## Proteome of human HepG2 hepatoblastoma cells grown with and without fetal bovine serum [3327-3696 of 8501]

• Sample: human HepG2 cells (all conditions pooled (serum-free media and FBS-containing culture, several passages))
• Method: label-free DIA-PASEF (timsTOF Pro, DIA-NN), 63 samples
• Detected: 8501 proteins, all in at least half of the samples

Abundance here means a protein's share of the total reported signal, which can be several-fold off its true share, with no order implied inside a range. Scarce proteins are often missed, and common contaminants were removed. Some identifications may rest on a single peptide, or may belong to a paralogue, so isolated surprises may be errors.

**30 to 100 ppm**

| Gene name | Description |
| --- | --- |
| AACS | Acetoacetyl-CoA synthetase |
| ABHD11 | sn-1-specific diacylglycerol lipase ABHD11 |
| ABLIM1 | Actin-binding LIM protein 1 |
| ABRAXAS2 | BRISC complex subunit Abraxas 2 |
| ACAD10 | Acyl-CoA dehydrogenase family member 10 |
| ACSF3 | Malonate--CoA ligase ACSF3, mitochondrial |
| ADA | Adenosine deaminase |
| AGO2 | Protein argonaute-2 |
| AGPAT1 | 1-acyl-sn-glycerol-3-phosphate acyltransferase alpha |
| AGPS | Alkyldihydroxyacetonephosphate synthase, peroxisomal |
| AIF1L | Allograft inflammatory factor 1-like |
| ALG3 | Dol-P-Man:Man(5)GlcNAc(2)-PP-Dol alpha-1,3-mannosyltransferase |
| ANAPC4 | Anaphase-promoting complex subunit 4 |
| ANAPC7 | Anaphase-promoting complex subunit 7 |
| AOX1 | Aldehyde oxidase |
| AP3S1 | AP-3 complex subunit sigma-1 |
| APIP | Methylthioribulose-1-phosphate dehydratase |
| APOL2 | Apolipoprotein L2 |
| ARHGEF2 | Rho guanine nucleotide exchange factor 2 |
| ARHGEF40 | Rho guanine nucleotide exchange factor 40 |
| ARHGEF7 | Rho guanine nucleotide exchange factor 7 |
| ARMC8 | Armadillo repeat-containing protein 8 |
| ASCC3 | Activating signal cointegrator 1 complex subunit 3 |
| ASDURF | ASNSD1 upstream open reading frame protein |
| ASH2L | Set1/Ash2 histone methyltransferase complex subunit ASH2 |
| ATM | Serine-protein kinase ATM |
| ATP6AP2 | Renin receptor |
| ATP7B | Copper-transporting ATPase 2 |
| AVEN | Cell death regulator Aven |
| B4GALT1 | Beta-1,4-galactosyltransferase 1 |
| B4GAT1 | Beta-1,4-glucuronyltransferase 1 |
| BOLA3 | BolA-like protein 3 |
| BORCS5 | BLOC-1-related complex subunit 5 |
| BRD4 | Bromodomain-containing protein 4 |
| BRK1 | Protein BRICK1 |
| C9orf78 | Splicing factor C9orf78 |
| CAPN7 | Calpain-7 |
| CASP6 | Caspase-6 |
| CASP8 | Caspase-8 |
| CBX8 | Chromobox protein homolog 8 |
| CCDC6 | Coiled-coil domain-containing protein 6 |
| CCDC9 | Coiled-coil domain-containing protein 9 |
| CCNL1 | Cyclin-L1 |
| CCNY | Cyclin-Y |
| CD151 | CD151 antigen |
| CD55 | Complement decay-accelerating factor |
| CDIPT | CDP-diacylglycerol--inositol 3-phosphatidyltransferase |
| CDK6 | Cyclin-dependent kinase 6 |
| CDKN2AIP | CDKN2A-interacting protein |
| CENPB | Major centromere autoantigen B |
| CFDP1 | Craniofacial development protein 1 |
| CHKA | Choline kinase alpha |
| CHUK | Inhibitor of nuclear factor kappa-B kinase subunit alpha |
| CIAO2B | Cytosolic iron-sulfur assembly component 2B |
| CKB | Creatine kinase B-type |
| CNIH1 | Protein cornichon homolog 1 |
| CNOT7 | CCR4-NOT transcription complex subunit 7 |
| CNOT9 | CCR4-NOT transcription complex subunit 9 |
| COG4 | Conserved oligomeric Golgi complex subunit 4 |
| COG7 | Conserved oligomeric Golgi complex subunit 7 |
| COQ5 | 2-methoxy-6-polyprenyl-1,4-benzoquinol methylase, mitochondrial |
| COQ7 | NADPH-dependent 3-demethoxyubiquinone 3-hydroxylase, mitochondrial |
| COX11 | Cytochrome c oxidase assembly protein COX11, mitochondrial |
| COX19 | Cytochrome c oxidase assembly protein COX19 |
| CPLX2 | Complexin-2 |
| CPT1A | Carnitine O-palmitoyltransferase 1, liver isoform |
| CRBN | Protein cereblon |
| CSNK1D | Casein kinase I isoform delta |
| CTCF | Transcriptional repressor CTCF |
| CUL2 | Cullin-2 |
| CUL7 | Cullin-7 |
| CWF19L2 | CWF19-like protein 2 |
| DAB2IP | Disabled homolog 2-interacting protein |
| DBT | Lipoamide acyltransferase component of branched-chain alpha-keto acid dehydrogenase complex, mitochondrial |
| DCAF8 | DDB1- and CUL4-associated factor 8 |
| DCTN4 | Dynactin subunit 4 |
| DCTN6 | Dynactin subunit 6 |
| DDX24 | ATP-dependent RNA helicase DDX24 |
| DDX51 | ATP-dependent RNA helicase DDX51 |
| DENND4A | C-myc promoter-binding protein |
| DHRS3 | Short-chain dehydrogenase/reductase 3 |
| DHX16 | Pre-mRNA-splicing factor ATP-dependent RNA helicase DHX16 |
| DHX33 | ATP-dependent RNA helicase DHX33 |
| DHX36 | ATP-dependent DNA/RNA helicase DHX36 |
| DHX57 | Putative ATP-dependent RNA helicase DHX57 |
| DICER1 | Endoribonuclease Dicer |
| DMTN | Dematin |
| DNAJC16 | DnaJ homolog subfamily C member 16 |
| DOLPP1 | Dolichyldiphosphatase 1 |
| DPF2 | Zinc finger protein ubi-d4 |
| DTNA | Dystrobrevin alpha |
| DUS2 | tRNA-dihydrouridine(20) synthase [NAD(P)+]-like |
| DUSP11 | RNA/RNP complex-1-interacting phosphatase |
| DYNC1I2 | Cytoplasmic dynein 1 intermediate chain 2 |
| ECSIT | Evolutionarily conserved signaling intermediate in Toll pathway, mitochondrial |
| EEF2K | Eukaryotic elongation factor 2 kinase |
| ELP2 | Elongator complex protein 2 |
| EMC4 | ER membrane protein complex subunit 4 |
| EOGT | EGF domain-specific O-linked N-acetylglucosamine transferase |
| EPB41L5 | Band 4.1-like protein 5 |
| EPN1 | Epsin-1 |
| ERBB2 | Receptor tyrosine-protein kinase erbB-2 |
| ERGIC3 | Endoplasmic reticulum-Golgi intermediate compartment protein 3 |
| ESYT2 | Extended synaptotagmin-2 |
| EXD2 | Exonuclease 3'-5' domain-containing protein 2 |
| EXOC4 | Exocyst complex component 4 |
| EXOC5 | Exocyst complex component 5 |
| EXOC7 | Exocyst complex component 7 |
| EXT2 | Exostosin-2 |
| FADS1 | Acyl-CoA (8-3)-desaturase |
| FANCL | E3 ubiquitin-protein ligase FANCL |
| FAT1 | Protocadherin Fat 1 |
| FCSK | L-fucose kinase |
| FECH | Ferrochelatase, mitochondrial |
| FKBP14 | Peptidyl-prolyl cis-trans isomerase FKBP14 |
| FOCAD | Focadhesin |
| GATAD2A | Transcriptional repressor p66-alpha |
| GBA1 | Lysosomal acid glucosylceramidase |
| GCHFR | GTP cyclohydrolase 1 feedback regulatory protein |
| GDE1 | Glycerophosphodiester phosphodiesterase 1 |
| GEMIN4 | Gem-associated protein 4 |
| GFM2 | Ribosome-releasing factor 2, mitochondrial |
| GID8 | Glucose-induced degradation protein 8 homolog |
| GLMN | Glomulin |
| GMFB | Glia maturation factor beta |
| GNL2 | Nucleolar GTP-binding protein 2 |
| GOLGA1 | Golgin subfamily A member 1 |
| GOLGA7 | Golgin subfamily A member 7 |
| GPX7 | Glutathione peroxidase 7 |
| GRB7 | Growth factor receptor-bound protein 7 |
| GSK3B | Glycogen synthase kinase-3 beta |
| GSTA2 | Glutathione S-transferase A2 |
| GTPBP1 | GTP-binding protein 1 |
| GUF1 | Translation factor GUF1, mitochondrial |
| HBS1L | HBS1-like protein |
| HDDC2 | 5'-deoxynucleotidase HDDC2 |
| HDHD2 | Haloacid dehalogenase-like hydrolase domain-containing protein 2 |
| HEATR5A | HEAT repeat-containing protein 5A |
| HECTD1 | E3 ubiquitin-protein ligase HECTD1 |
| HEXIM1 | Protein HEXIM1 |
| HINT3 | Adenosine 5'-monophosphoramidase HINT3 |
| HLTF | Helicase-like transcription factor |
| HTATSF1 | 17S U2 SnRNP complex component HTATSF1 |
| HYPK | Huntingtin-interacting protein K |
| IMPA2 | Inositol monophosphatase 2 |
| INS-IGF2 | Insulin, isoform 2 |
| INTS13 | Integrator complex subunit 13 |
| INTS7 | Integrator complex subunit 7 |
| ITGB5 | Integrin beta-5 |
| KATNA1 | Katanin p60 ATPase-containing subunit A1 |
| KHK | Ketohexokinase |
| KIF2A | Kinesin-like protein KIF2A |
| KIN | DNA/RNA-binding protein KIN17 |
| KLB | Beta-klotho |
| LAMTOR3 | Ragulator complex protein LAMTOR3 |
| LDHD | Probable D-lactate dehydrogenase, mitochondrial |
| LEO1 | RNA polymerase-associated protein LEO1 |
| LIG1 | DNA ligase 1 |
| LIMK2 | LIM domain kinase 2 |
| LLGL2 | LLGL scribble cell polarity complex component 2 |
| LPCAT1 | Lysophosphatidylcholine acyltransferase 1 |
| LRP1 | Prolow-density lipoprotein receptor-related protein 1 |
| LRRC41 | Leucine-rich repeat-containing protein 41 |
| LRRFIP1 | Leucine-rich repeat flightless-interacting protein 1 |
| LSM14A | Protein LSM14 homolog A |
| LYRM2 | LYR motif-containing protein 2 |
| MAD2L1 | Mitotic spindle assembly checkpoint protein MAD2A |
| MAGED2 | Melanoma-associated antigen D2 |
| MAP2K4 | Dual specificity mitogen-activated protein kinase kinase 4 |
| MBD3 | Methyl-CpG-binding domain protein 3 |
| MCMBP | Mini-chromosome maintenance complex-binding protein |
| MEAF6 | Chromatin modification-related protein MEAF6 |
| MED23 | Mediator of RNA polymerase II transcription subunit 23 |
| MFN2 | Mitofusin-2 |
| MFSD5 | Molybdate-anion transporter |
| MICU1 | Calcium uptake protein 1, mitochondrial |
| MKI67 | Proliferation marker protein Ki-67 |
| MLKL | Mixed lineage kinase domain-like protein |
| MORC2 | ATPase MORC2 |
| MPG | DNA-3-methyladenine glycosylase |
| MT-ND5 | NADH-ubiquinone oxidoreductase chain 5 |
| MTERF4 | Transcription termination factor 4, mitochondrial |
| MTFR1 | Mitochondrial fission regulator 1 |
| MTFR2 | Mitochondrial fission regulator 2 |
| MTPAP | Poly(A) RNA polymerase, mitochondrial |
| MYCBP | c-Myc-binding protein |
| MYEF2 | Myelin expression factor 2 |
| MYL6B | Myosin light chain 6B |
| NAA35 | N-alpha-acetyltransferase 35, NatC auxiliary subunit |
| NANP | N-acylneuraminate-9-phosphatase |
| NAPG | Gamma-soluble NSF attachment protein |
| NBAS | NBAS subunit of NRZ tethering complex |
| NCOR1 | Nuclear receptor corepressor 1 |
| NDE1 | Nuclear distribution protein nudE homolog 1 |
| NDUFA3 | NADH dehydrogenase [ubiquinone] 1 alpha subcomplex subunit 3 |
| NELFA | Negative elongation factor A |
| NFXL1 | NF-X1-type zinc finger protein NFXL1 |
| NHEJ1 | Non-homologous end-joining factor 1 |
| NRF1 | Nuclear respiratory factor 1 |
| NT5C3A | Cytosolic 5'-nucleotidase 3A |
| NUDCD1 | NudC domain-containing protein 1 |
| NUFIP2 | FMR1-interacting protein NUFIP2 |
| OAS3 | 2'-5'-oligoadenylate synthase 3 |
| ODR4 | Protein odr-4 homolog |
| OGA | Protein O-GlcNAcase |
| OGT | UDP-N-acetylglucosamine--peptide N-acetylglucosaminyltransferase 110 kDa subunit |
| OPA3 | Optic atrophy 3 protein |
| ORC5 | Origin recognition complex subunit 5 |
| OTC | Ornithine transcarbamylase, mitochondrial |
| OXSM | 3-oxoacyl-[acyl-carrier-protein] synthase, mitochondrial |
| P3H4 | Endoplasmic reticulum protein SC65 |
| PAK4 | Serine/threonine-protein kinase PAK 4 |
| PARD6B | Partitioning defective 6 homolog beta |
| PBK | Lymphokine-activated killer T-cell-originated protein kinase |
| PBRM1 | Protein polybromo-1 |
| PCTP | Phosphatidylcholine transfer protein |
| PEF1 | Peflin |
| PELO | Protein pelota homolog |
| PHF23 | PHD finger protein 23 |
| PHF6 | PHD finger protein 6 |
| PHF8 | Histone lysine demethylase PHF8 |
| PI4K2A | Phosphatidylinositol 4-kinase type 2-alpha |
| PIGG | GPI ethanolamine phosphate transferase 2, catalytic subunit |
| PIGO | GPI ethanolamine phosphate transferase 3, catalytic subunit |
| PIP4K2A | Phosphatidylinositol 5-phosphate 4-kinase type-2 alpha |
| PISD | Phosphatidylserine decarboxylase proenzyme, mitochondrial |
| PKN2 | Serine/threonine-protein kinase N2 |
| PKP4 | Plakophilin-4 |
| PLCD1 | 1-phosphatidylinositol 4,5-bisphosphate phosphodiesterase delta-1 |
| PLEKHA1 | Pleckstrin homology domain-containing family A member 1 |
| PLS1 | Plastin-1 |
| PNKP | Bifunctional polynucleotide phosphatase/kinase |
| POFUT2 | GDP-fucose protein O-fucosyltransferase 2 |
| POGLUT1 | Protein O-glucosyltransferase 1 |
| POLR2G | DNA-directed RNA polymerase II subunit RPB7 |
| PPFIBP1 | Liprin-beta-1 |
| PPOX | Protoporphyrinogen oxidase |
| PPP1R10 | Serine/threonine-protein phosphatase 1 regulatory subunit 10 |
| PPP1R12A | Protein phosphatase 1 regulatory subunit 12A |
| PPP1R8 | Nuclear inhibitor of protein phosphatase 1 |
| PPP6R2 | Serine/threonine-protein phosphatase 6 regulatory subunit 2 |
| PPP6R3 | Serine/threonine-protein phosphatase 6 regulatory subunit 3 |
| PRKAA1 | 5'-AMP-activated protein kinase catalytic subunit alpha-1 |
| PROSER2 | Proline and serine-rich protein 2 |
| PRPS2 | Ribose-phosphate pyrophosphokinase 2 |
| PSMD10 | 26S proteasome non-ATPase regulatory subunit 10 |
| PSME4 | Proteasome activator complex subunit 4 |
| PTK2 | Focal adhesion kinase 1 |
| RAB17 | Ras-related protein Rab-17 |
| RAB23 | Ras-related protein Rab-23 |
| RAB33B | Ras-related protein Rab-33B |
| RALGAPA1 | Ral GTPase-activating protein subunit alpha-1 |
| RAP1GDS1 | Rap1 GTPase-GDP dissociation stimulator 1 |
| RAP2B | Ras-related protein Rap-2b |
| RBBP6 | E3 ubiquitin-protein ligase RBBP6 |
| RBKS | Ribokinase |
| RBM19 | Probable RNA-binding protein 19 |
| RBM34 | RNA-binding protein 34 |
| RBM8A | RNA-binding protein 8A |
| RBMS1 | RNA-binding motif, single-stranded-interacting protein 1 |
| RBP2 | Retinol-binding protein 2 |
| RHBDD2 | Rhomboid domain-containing protein 2 |
| RHOF | Rho-related GTP-binding protein RhoF |
| RIOX2 | Ribosomal oxygenase 2 |
| RNF40 | E3 ubiquitin-protein ligase BRE1B |
| ROBO1 | Roundabout homolog 1 |
| RPL36A | Large ribosomal subunit protein eL42 |
| RPL3L | Ribosomal protein uL3-like |
| RPP38 | Ribonuclease P protein subunit p38 |
| RPTOR | Regulatory-associated protein of mTOR |
| RPUSD2 | Pseudouridylate synthase RPUSD2 |
| RPUSD3 | Mitochondrial mRNA pseudouridine synthase RPUSD3 |
| RPUSD4 | Pseudouridylate synthase RPUSD4, mitochondrial |
| RRP36 | Ribosomal RNA processing protein 36 homolog |
| RSBN1L | Lysine-specific demethylase RSBN1L |
| RTN4IP1 | NAD(P)H oxidoreductase RTN4IP1, mitochondrial |
| RUFY1 | RUN and FYVE domain-containing protein 1 |
| RWDD1 | RWD domain-containing protein 1 |
| S100A16 | Protein S100-A16 |
| SAP30BP | SAP30-binding protein |
| SC5D | Lathosterol oxidase |
| SCAF11 | Protein SCAF11 |
| SCAMP4 | Secretory carrier-associated membrane protein 4 |
| SCYL2 | SCY1-like protein 2 |
| SDAD1 | Protein SDA1 homolog |
| SDCBP | Syntenin-1 |
| SDE2 | Splicing regulator SDE2 |
| SERPINB9 | Serpin B9 |
| SERPINE2 | Glia-derived nexin |
| SETD3 | Actin-histidine N-methyltransferase |
| SFXN2 | Sideroflexin-2 |
| SH3BGRL2 | SH3 domain-binding glutamic acid-rich-like protein 2 |
| SH3BP4 | SH3 domain-binding protein 4 |
| SIN3A | Paired amphipathic helix protein Sin3a |
| SLC11A2 | Natural resistance-associated macrophage protein 2 |
| SLC29A1 | Equilibrative nucleoside transporter 1 |
| SLC33A1 | Acetyl-coenzyme A transporter 1 |
| SLC39A11 | Zinc transporter ZIP11 |
| SLCO4A1 | Solute carrier organic anion transporter family member 4A1 |
| SMARCAD1 | SWI/SNF-related matrix-associated actin-dependent regulator of chromatin subfamily A containing DEAD/H box 1 |
| SMARCD2 | SWI/SNF-related matrix-associated actin-dependent regulator of chromatin subfamily D member 2 |
| SMC5 | Structural maintenance of chromosomes protein 5 |
| SMIM1 | Small integral membrane protein 1 |
| SNAPIN | SNARE-associated protein Snapin |
| SNX17 | Sorting nexin-17 |
| SNX3 | Sorting nexin-3 |
| SOAT1 | Sterol O-acyltransferase 1 |
| SORBS3 | Vinexin |
| SORL1 | Sortilin-related receptor |
| SPAG9 | C-Jun-amino-terminal kinase-interacting protein 4 |
| SPATA20 | Spermatogenesis-associated protein 20 |
| SPG7 | Mitochondrial inner membrane m-AAA protease component paraplegin |
| SPOUT1 | 28S rRNA (uridine-N(3))-methyltransferase |
| SPPL2A | Signal peptide peptidase-like 2A |
| STK39 | STE20/SPS1-related proline-alanine-rich protein kinase |
| STX17 | Syntaxin-17 |
| STXBP6 | Syntaxin-binding protein 6 |
| SUZ12 | Polycomb protein SUZ12 |
| SYNE2 | Nesprin-2 |
| TAMM41 | Phosphatidate cytidylyltransferase, mitochondrial |
| TBC1D5 | TBC1 domain family member 5 |
| TBCE | Tubulin-specific chaperone E |
| TFIP11 | Tuftelin-interacting protein 11 |
| TIMM29 | Mitochondrial import inner membrane translocase subunit Tim29 |
| TLN2 | Talin-2 |
| TMED2 | Transmembrane emp24 domain-containing protein 2 |
| TMEM256 | Transmembrane protein 256 |
| TMEM9 | Proton-transporting V-type ATPase complex assembly regulator TMEM9 |
| TMUB1 | Transmembrane and ubiquitin-like domain-containing protein 1 |
| TMX3 | Protein disulfide-isomerase TMX3 |
| TOX4 | TOX high mobility group box family member 4 |
| TRAPPC4 | Trafficking protein particle complex subunit 4 |
| TRIM27 | Zinc finger protein RFP |
| TRMT1 | tRNA (guanine(26)-N(2))-dimethyltransferase |
| TRRAP | Transformation/transcription domain-associated protein |
| TRUB2 | Pseudouridylate synthase TRUB2, mitochondrial |
| TSKU | Tsukushi |
| TSPY9/TSPY2/TSPY3/… | Testis-specific Y-encoded protein 9 |
| TSSC4 | U5 small nuclear ribonucleoprotein TSSC4 |
| TTC9C | Tetratricopeptide repeat protein 9C |
| TUBA1A | Tubulin alpha-1A chain |
| TUBA8 | Tubulin alpha-8 chain |
| TUBGCP3 | Gamma-tubulin complex component 3 |
| TYW3 | tRNA wybutosine-synthesizing protein 3 homolog |
| UACA | Uveal autoantigen with coiled-coil domains and ankyrin repeats |
| UBE2V2 | Ubiquitin-conjugating enzyme E2 variant 2 |
| UBQLN2 | Ubiquilin-2 |
| UBQLN4 | Ubiquilin-4 |
| USP46 | Ubiquitin carboxyl-terminal hydrolase 46 |
| USP9Y | Ubiquitin carboxyl-terminal hydrolase 9Y |
| VAMP7 | Vesicle-associated membrane protein 7 |
| VAV2 | Guanine nucleotide exchange factor VAV2 |
| VHL | von Hippel-Lindau disease tumor suppressor |
| VPS11 | Vacuolar protein sorting-associated protein 11 homolog |
| VPS25 | Vacuolar protein-sorting-associated protein 25 |
| VPS36 | Vacuolar protein-sorting-associated protein 36 |
| VPS51 | Vacuolar protein sorting-associated protein 51 homolog |
| WDR70 | WD repeat-containing protein 70 |
| WDR74 | WD repeat-containing protein 74 |
| WNK2 | Serine/threonine-protein kinase WNK2 |
| YEATS4 | YEATS domain-containing protein 4 |
| YIPF6 | Protein YIPF6 |
| YY2 | Transcription factor YY2 |
| ZC3H11A | Zinc finger CCCH domain-containing protein 11A |
| ZDHHC20 | Palmitoyltransferase ZDHHC20 |
| ZFAND2B | AN1-type zinc finger protein 2B |
| ZNF622 | Cytoplasmic 60S subunit biogenesis factor ZNF622 |
| ZNF687 | Zinc finger protein 687 |
| ZSCAN10 | Zinc finger and SCAN domain-containing protein 10 |
| ZW10 | Centromere/kinetochore protein zw10 homolog |